# cDNA FLJ75476, highly similar to Homo sapiens glutaminase (GLS), mRNA (A8K132), Homo sapiens

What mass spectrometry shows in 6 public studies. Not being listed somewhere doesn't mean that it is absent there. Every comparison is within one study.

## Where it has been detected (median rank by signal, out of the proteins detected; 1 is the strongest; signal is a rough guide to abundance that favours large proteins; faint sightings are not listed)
coronary artery smooth muscle cells — no. 390 of 3600 (2 studies, 380 to 390)
gingival fibroblasts (Homo sapiens with Human alphaherpesvirus 1) — no. 710 of 5200 (1 study)
T2 cells — no. 710 of 4700 (1 study)
craniopharyngioma — no. 1400 of 5300 (1 study)

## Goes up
surface proteins of human monocyte-derived macrophages differentiated in culture from CD14+ blood monocytes; interferon gamma (M1 polarisation) vs M-CSF-only control: 1.6x (n=2)
surface proteins of human monocyte-derived macrophages differentiated in culture from CD14+ blood monocytes; interleukin-4 (M2a polarisation) vs M-CSF-only control: 3x (n=2)